## Arabidopsis thaliana IPT3 (Adenylate isopentenyltransferase 3, chloroplastic)

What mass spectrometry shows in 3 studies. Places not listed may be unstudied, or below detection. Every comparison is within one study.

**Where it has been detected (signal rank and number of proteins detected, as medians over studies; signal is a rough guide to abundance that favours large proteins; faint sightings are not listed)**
- seed [rank 110 of 1400 (1 study)]
- dry seed [rank 620 of 2800 (1 study)]

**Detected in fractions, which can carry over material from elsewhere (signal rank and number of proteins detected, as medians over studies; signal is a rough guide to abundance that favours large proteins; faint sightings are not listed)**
- leaf, membranes [rank 490 of 2600 (1 study)]